# NP-40-soluble proteome of senescent versus proliferating human IMR90 fibroblasts, ATP-supplemented samples [1-289 of 869]

Dividing early-passage IMR90 fetal lung fibroblasts were compared with cells brought into replicative senescence by prolonged passaging. Both sets were supplemented with ATP, which can act as a hydrotrope on proteins, and the NP-40-soluble supernatant after ultracentrifugation was analysed.

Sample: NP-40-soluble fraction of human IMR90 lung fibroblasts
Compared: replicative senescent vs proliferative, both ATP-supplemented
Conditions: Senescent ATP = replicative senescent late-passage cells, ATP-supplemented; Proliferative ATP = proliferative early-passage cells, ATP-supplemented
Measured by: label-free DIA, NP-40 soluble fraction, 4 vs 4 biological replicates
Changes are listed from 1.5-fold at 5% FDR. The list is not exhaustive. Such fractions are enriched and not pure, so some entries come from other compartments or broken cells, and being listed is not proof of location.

Of 6946 proteins compared, 358 were higher and 511 lower in “Senescent ATP” than in “Proliferative ATP”.

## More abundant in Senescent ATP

| symbol | factor | q |
| --- | --- | --- |
| HSPA6 | 7.8-fold | 0.0005 |
| CAPS | 6.3-fold | 0.0002 |
| PTGS1 | 5.7-fold | 2e-06 |
| GPNMB | 5.7-fold | 3e-06 |
| QPRT | 5.6-fold | 3e-06 |
| UNC13B | 5.5-fold | 0.008 |
| SFRP1 | 5.1-fold | 2e-06 |
| COL15A1 | 4.3-fold | 2e-06 |
| CALB2 | 4.3-fold | 2e-05 |
| SERPINI1 | 4.1-fold | 2e-05 |
| RAB27B | 3.7-fold | 0.0002 |
| KYNU | 3.6-fold | 0.0001 |
| TNFAIP2 | 3.5-fold | 0.02 |
| LAMA4 | 3.4-fold | 6e-06 |
| COL11A1 | 3.4-fold | 5e-06 |
| CARD16 | 3-fold | 0.0004 |
| LPCAT4 | 3-fold | 0.04 |
| PRR14L | 2.9-fold | 0.003 |
| KIAA1217 | 2.9-fold | 0.0004 |
| GPR155 | 2.9-fold | 0.01 |
| DYNLL1 | 2.9-fold | 0.02 |
| CLDN1 | 2.8-fold | 0.0002 |
| STRADB | 2.8-fold | 0.03 |
| FBXL8 | 2.7-fold | 0.001 |
| DPYD | 2.7-fold | 0.005 |
| ELFN2 | 2.6-fold | 0.002 |
| ATXN1 | 2.6-fold | 0.004 |
| EEF1A2 | 2.6-fold | 2e-05 |
| FLVCR2 | 2.6-fold | 0.002 |
| GASK1B | 2.5-fold | 0.01 |
| MME | 2.5-fold | 2e-05 |
| SLC22A4 | 2.5-fold | 0.0008 |
| DPP4 | 2.4-fold | 2e-05 |
| SQOR | 2.4-fold | 2e-05 |
| IDUA | 2.4-fold | 0.0002 |
| CPTP | 2.4-fold | 0.02 |
| ALDH3B1 | 2.4-fold | 0.008 |
| DMXL2 | 2.3-fold | 0.003 |
| TMTC1 | 2.3-fold | 0.001 |
| GFAP | 2.3-fold | 0.02 |
| S100A6 | 2.3-fold | 0.0009 |
| TRPV4 | 2.3-fold | 0.002 |
| SERPINE2 | 2.3-fold | 0.0001 |
| CES2 | 2.3-fold | 4e-05 |
| TSPAN10 | 2.2-fold | 3e-05 |
| COL7A1 | 2.2-fold | 5e-05 |
| SLC67A1 | 2.2-fold | 0.0002 |
| SVIL | 2.2-fold | 0.0003 |
| LIMS2 | 2.2-fold | 0.005 |
| ERAP2 | 2.2-fold | 5e-05 |
| OXR1 | 2.2-fold | 5e-05 |
| ARHGEF28 | 2.2-fold | 0.001 |
| PDK1 | 2.2-fold | 2e-05 |
| LRCH2 | 2.2-fold | 0.003 |
| NES | 2.2-fold | 0.0001 |
| CPNE7 | 2.2-fold | 0.0002 |
| SIAE | 2.2-fold | 0.0001 |
| LPIN3 | 2.2-fold | 0.001 |
| TMEM120A | 2.1-fold | 0.02 |
| MAST4 | 2.1-fold | 0.02 |
| NPTX1 | 2.1-fold | 2e-05 |
| CRYBG1 | 2.1-fold | 0.0003 |
| ALDH2 | 2.1-fold | 1e-05 |
| SGSH | 2.1-fold | 4e-05 |
| PTPRM | 2.1-fold | 9e-05 |
| LRRC17 | 2.1-fold | 0.001 |
| CTSB | 2.1-fold | 0.0005 |
| PLCB4 | 2.1-fold | 0.0001 |
| RHOC | 2.1-fold | 0.007 |
| FTL | 2.1-fold | 9e-05 |
| PIK3IP1 | 2.1-fold | 0.003 |
| PGM5 | 2.1-fold | 7e-05 |
| ANXA4 | 2-fold | 2e-05 |
| ABCC5 | 2-fold | 0.007 |
| GPAT3 | 2-fold | 0.002 |
| GAA | 2-fold | 2e-05 |
| POSTN | 2-fold | 0.0002 |
| IGFBP5 | 2-fold | 4e-05 |
| SERPINB2 | 2-fold | 5e-05 |
| MAN1C1 | 2-fold | 0.0009 |
| IDS | 2-fold | 0.002 |
| ARSA | 2-fold | 0.0001 |
| FAP | 2-fold | 9e-05 |
| BDKRB2 | 2-fold | 0.0007 |
| TNFSF4 | 2-fold | 0.0009 |
| PSEN2 | 2-fold | 0.02 |
| ABCA1 | 2-fold | 0.0003 |
| CRABP2 | 2-fold | 0.0002 |
| SGCD | 2-fold | 0.0002 |
| CPPED1 | 1.9-fold | 9e-05 |
| NAALADL2 | 1.9-fold | 0.0003 |
| SPON2 | 1.9-fold | 9e-05 |
| AMPD3 | 1.9-fold | 0.001 |
| KCNMA1 | 1.9-fold | 9e-05 |
| SLC25A42 | 1.9-fold | 0.03 |
| DPP7 | 1.9-fold | 0.0001 |
| CYB5D2 | 1.9-fold | 0.001 |
| PPP2R5B | 1.9-fold | 0.006 |
| TMEM35A | 1.9-fold | 0.0001 |
| SLC17A5 | 1.9-fold | 0.004 |
| FUCA1 | 1.9-fold | 0.0006 |
| C6orf136 | 1.9-fold | 0.009 |
| ABAT | 1.9-fold | 0.009 |
| ACAA1 | 1.9-fold | 0.007 |
| PLEKHM1 | 1.9-fold | 0.04 |
| DCN | 1.9-fold | 0.0001 |
| OPLAH | 1.9-fold | 0.003 |
| ERO1B | 1.9-fold | 0.002 |
| KCTD12 | 1.9-fold | 0.0001 |
| PAG1 | 1.9-fold | 0.003 |
| ITGB3 | 1.9-fold | 0.0005 |
| GALNT5 | 1.9-fold | 0.0003 |
| TATDN3 | 1.9-fold | 0.0009 |
| RRM2B | 1.9-fold | 0.0002 |
| CPQ | 1.9-fold | 0.0004 |
| SELENBP1 | 1.9-fold | 8e-05 |
| CTSA | 1.9-fold | 0.0003 |
| NDRG1 | 1.9-fold | 0.0003 |
| KATNAL1 | 1.9-fold | 0.03 |

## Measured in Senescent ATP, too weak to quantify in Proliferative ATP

| gene name | replicates detected |
| --- | --- |
| TMEM158 | 4/4 |
| CTSS | 4/4 |
| SLC2A8 | 4/4 |
| WNT16 | 4/4 |
| CTSH | 4/4 |
| SLC6A15 | 4/4 |
| PLIN4 | 4/4 |
| DNAAF9 | 4/4 |
| MXRA5 | 4/4 |
| SYNE3 | 4/4 |
| SLC16A6 | 4/4 |
| ELFN1 | 4/4 |
| IGDCC4 | 4/4 |
| CTSO | 4/4 |

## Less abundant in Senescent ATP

| gene | factor | q |
| --- | --- | --- |
| PUS3 | 14-fold | 0.01 |
| CEP55 | 10-fold | 0.008 |
| SLC7A2 | 6.6-fold | 5e-06 |
| PRXL2A | 5.8-fold | 2e-06 |
| EMSY | 5.7-fold | 0.04 |
| PDE1C | 5-fold | 5e-06 |
| PRRX2 | 4.5-fold | 4e-05 |
| AMIGO2 | 4.2-fold | 0.0002 |
| KRT18 | 4.2-fold | 6e-05 |
| KIF22 | 4.2-fold | 0.0001 |
| PCLAF | 4.2-fold | 6e-05 |
| ENDOD1 | 4.1-fold | 1e-06 |
| PSMC3IP | 4-fold | 0.0002 |
| CRYAB | 3.8-fold | 9e-05 |
| SERPINA12 | 3.8-fold | 0.006 |
| UCK1 | 3.7-fold | 0.009 |
| KSR1 | 3.6-fold | 0.04 |
| QNG1 | 3.6-fold | 0.0004 |
| CCNA2 | 3.5-fold | 0.0003 |
| NCAPH2 | 3.5-fold | 0.002 |
| RAD51AP1 | 3.5-fold | 0.0006 |
| ITGA11 | 3.5-fold | 0.002 |
| TYMS | 3.4-fold | 2e-06 |
| CENPH | 3.4-fold | 0.0002 |
| TNFRSF10A | 3.4-fold | 0.01 |
| THBS2 | 3.3-fold | 0.0006 |
| GINS3 | 3.3-fold | 2e-06 |
| TK1 | 3.3-fold | 7e-06 |
| AURKB | 3.3-fold | 9e-05 |
| H1-10 | 3.3-fold | 0.02 |
| PTMA | 3.2-fold | 0.006 |
| CRMP1 | 3.1-fold | 3e-06 |
| KIF4A | 3.1-fold | 0.001 |
| DCLK2 | 3.1-fold | 0.0006 |
| LRIG2 | 3.1-fold | 0.04 |
| CTHRC1 | 3.1-fold | 6e-06 |
| RPS29 | 3-fold | 0.006 |
| UBE2T | 3-fold | 3e-06 |
| CRISPLD2 | 3-fold | 0.02 |
| MCM5 | 3-fold | 0.0002 |
| MMP1 | 3-fold | 0.0002 |
| KNSTRN | 3-fold | 0.0003 |
| KIF11 | 2.9-fold | 6e-06 |
| CKS2 | 2.9-fold | 4e-05 |
| UHRF1 | 2.9-fold | 9e-05 |
| SKA3 | 2.9-fold | 9e-05 |
| ZWINT | 2.9-fold | 0.0002 |
| HVCN1 | 2.8-fold | 0.01 |
| TIPIN | 2.8-fold | 0.003 |
| NUF2 | 2.8-fold | 0.0003 |
| SLC38A5 | 2.8-fold | 0.0001 |
| FAM83D | 2.8-fold | 0.001 |
| MCM6 | 2.8-fold | 4e-05 |
| CDCA3 | 2.7-fold | 0.0003 |
| RRM2 | 2.7-fold | 4e-05 |
| CDK1 | 2.7-fold | 6e-06 |
| POLA1 | 2.7-fold | 0.0001 |
| MCM4 | 2.7-fold | 6e-05 |
| NUSAP1 | 2.7-fold | 0.008 |
| TPX2 | 2.7-fold | 0.0001 |
| PRIM2 | 2.7-fold | 0.0002 |
| MCM7 | 2.7-fold | 0.0004 |
| MSH3 | 2.7-fold | 0.01 |
| PRKRIP1 | 2.7-fold | 0.0002 |
| CDKN1B | 2.7-fold | 0.002 |
| HIRIP3 | 2.7-fold | 8e-06 |
| MCM2 | 2.7-fold | 5e-05 |
| HMGB2 | 2.6-fold | 5e-05 |
| MPV17L2 | 2.6-fold | 0.008 |
| H1-2 | 2.6-fold | 0.02 |
| ADARB1 | 2.6-fold | 0.0001 |
| RFLNB | 2.6-fold | 0.0008 |
| MCM3 | 2.5-fold | 9e-05 |
| GINS4 | 2.5-fold | 2e-05 |
| SHCBP1 | 2.5-fold | 0.002 |
| SLC50A1 | 2.5-fold | 0.02 |
| CHAF1B | 2.5-fold | 0.0002 |
| PDLIM3 | 2.5-fold | 0.002 |
| DNMT1 | 2.5-fold | 0.0001 |
| CDKN2C | 2.5-fold | 0.0004 |
| DUT | 2.5-fold | 4e-05 |
| CTDSPL2 | 2.5-fold | 0.002 |
| ARPP19 | 2.5-fold | 0.008 |
| KIFC1 | 2.5-fold | 0.002 |
| SNCA | 2.5-fold | 0.001 |
| DSN1 | 2.5-fold | 0.006 |
| SLC7A14 | 2.4-fold | 0.0002 |
| TSPYL5 | 2.4-fold | 9e-05 |
| ETS1 | 2.4-fold | 6e-05 |
| KIF15 | 2.4-fold | 0.0001 |
| ADGRG6 | 2.4-fold | 0.03 |
| HELLS | 2.4-fold | 0.006 |
| ZFHX4 | 2.4-fold | 0.009 |
| POLE3 | 2.4-fold | 0.0001 |
| MEA1 | 2.4-fold | 0.002 |
| POLD3 | 2.3-fold | 0.005 |
| C8orf33 | 2.3-fold | 0.007 |
| PBK | 2.3-fold | 2e-05 |
| GFRA1 | 2.3-fold | 0.003 |
| GINS1 | 2.3-fold | 0.0001 |
| HOXA5 | 2.3-fold | 0.002 |
| PPP1R13L | 2.3-fold | 7e-05 |
| GINS2 | 2.3-fold | 2e-05 |
| TFAP4 | 2.3-fold | 0.0007 |
| KIF23 | 2.3-fold | 0.0004 |
| KIAA1143 | 2.3-fold | 0.0002 |
| TACC3 | 2.3-fold | 0.0006 |
| CD274 | 2.3-fold | 8e-05 |
| PSRC1 | 2.2-fold | 0.0004 |
| SERF2 | 2.2-fold | 0.005 |
| HPDL | 2.2-fold | 0.0003 |
| ENPP1 | 2.2-fold | 0.0001 |
| UBE2S | 2.2-fold | 4e-05 |
| TOP2A | 2.2-fold | 0.0004 |
| HMGB3 | 2.2-fold | 4e-05 |
| SPAG5 | 2.2-fold | 0.0001 |
| SMC4 | 2.2-fold | 5e-05 |
| CHEK1 | 2.2-fold | 0.0004 |
| RBMX2 | 2.2-fold | 0.05 |
| DHFR | 2.2-fold | 0.0001 |

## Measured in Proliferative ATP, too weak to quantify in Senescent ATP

| symbol | replicates detected |
| --- | --- |
| CLEC14A | 4/4 |
| ACAN | 4/4 |
| RBP1 | 4/4 |
| ZNF629 | 4/4 |
| KRT8 | 4/4 |
| CENPM | 4/4 |
| MAZ | 4/4 |
| COX7A1 | 4/4 |
| APOBEC3B | 4/4 |
| NDN | 4/4 |
| LYN | 4/4 |
| BCHE | 4/4 |
| HSPB7 | 4/4 |
| CEP83 | 4/4 |
| SEL1L3 | 4/4 |
| PTGFRN | 4/4 |
| NSL1 | 4/4 |
| KRT7 | 4/4 |
| PHYHD1 | 4/4 |
| DSG2 | 4/4 |
| PLK1 | 4/4 |
| CPM | 4/4 |
| EPDR1 | 4/4 |
| DDX19B | 4/4 |
| TTK | 4/4 |
| SPEN | 4/4 |
| CIT | 4/4 |
| BDNF | 4/4 |
| MAP2 | 4/4 |
| NCAPG2 | 4/4 |
| GRPR | 4/4 |
| INO80E | 4/4 |
| HEPH | 4/4 |
| KIF18B | 4/4 |
| CERK | 4/4 |
| IRF6 | 4/4 |

Cell-cycle machinery such as cyclin A2, MAD2, DNMT1, thymidylate synthase and PCNA-associated factor is lower in senescent cells, consistent with arrest. Lysosomal cathepsins S and H were detected only in senescent samples, and the stress-inducible chaperone HSPA6 is among the largest rises. The four replicates per condition are parallel cultures of a single cell line, not independent donors.